Proteins co-immunoprecipitated with HA-tagged DRBD2 from Leishmania infantum promastigote cytoplasmic extracts

DRBD2 is an RNA-binding protein of Leishmania linked to PABP2, one of the parasite's three poly(A)-binding protein homologues. An HA-tagged copy was expressed in cultured Leishmania infantum promastigotes and pulled down with anti-HA beads from cytoplasmic extracts. Pull-downs from untransfected wild-type cells were the control. The extracts were not RNase treated, so partners bridged by shared mRNAs can co-purify along with direct binders.

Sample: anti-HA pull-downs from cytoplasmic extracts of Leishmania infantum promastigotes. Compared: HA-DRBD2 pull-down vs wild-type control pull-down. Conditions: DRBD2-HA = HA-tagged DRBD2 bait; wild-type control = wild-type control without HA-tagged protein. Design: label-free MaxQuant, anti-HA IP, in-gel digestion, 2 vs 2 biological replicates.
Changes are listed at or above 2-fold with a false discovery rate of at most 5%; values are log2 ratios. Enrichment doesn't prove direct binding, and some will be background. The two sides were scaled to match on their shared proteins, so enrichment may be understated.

Of 235 proteins compared, 23 were enriched.

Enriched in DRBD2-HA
Mitochondrial RNA binding protein 1 (LINJ_27_0980): +8.5, 2/2 agree, q=0.004; Putative RNA-binding protein (LINJ_35_2240): +8.3, 2/2 agree, q=0.0002; Uncharacterized protein (LINJ_25_0290): +6.2, 2/2 agree, q=0.01; Uncharacterized protein (LINJ_21_0490): +6.2, 2/2 agree, q=0.002; Putative poly(A)-binding protein 3 (PABP3): +5.9, 2/2 agree, q=0.002; Mitochondrial RNA binding protein 2 (LINJ_09_1180): +5.4, 2/2 agree, q=0.003; Polyadenylate-binding protein (PABP2): +5.0, 2/2 agree, q=0.002; Putative nucleolar RNA helicase II (LINJ_05_0140): +4.7, 2/2 agree, q=0.03; Putative ATP-dependent DEAD/H RNA helicase (LINJ_07_0130): +4.7, 2/2 agree, q=0.02; Putative RNA binding protein (LINJ_18_0590): +4.3, 2/2 agree, q=0.02; Putative ATP-dependent RNA helicase (LINJ_32_0410): +4.0, 2/2 agree, q=0.004; Uncharacterized protein (LINJ_22_0180): +3.7, 2/2 agree, q=0.01; ATP-dependent RNA helicase (LINJ_27_1220): +3.5, 2/2 agree, q=0.02.

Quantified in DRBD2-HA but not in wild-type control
Putative RNA binding protein (LINJ_19_0290): 2/2 replicates; RNA binding protein (LINJ_19_0300): 2/2 replicates; Putative pumilio protein 6 (PUF6): 2/2 replicates; Uncharacterized protein (LINJ_28_0040): 2/2 replicates; RESC1/2 CYTH-like domain-containing protein (LINJ_22_0520): 2/2 replicates; Uncharacterized protein (LINJ_32_2590): 2/2 replicates; HNRNPA (LINJ_33_0280): 2/2 replicates; Putative RNA-binding protein (LINJ_30_1170): 2/2 replicates; Uncharacterized protein (LINJ_31_0670): 2/2 replicates; RNA-editing substrate-binding complex 5 protein domain-containing protein (LINJ_33_1320): 2/2 replicates.

Most enriched proteins are annotated RNA-binding proteins or helicases, including PABP2, PABP3, several RNA helicases, a pumilio protein and an hnRNP A-like protein. This points to mRNA-processing and mRNA-stability complexes more than translation initiation. The mitochondrial RNA-binding proteins MRP1 and MRP2 are also strongly enriched, even though the extracts were cytoplasmic; they may have been released during lysis or bridged by RNA.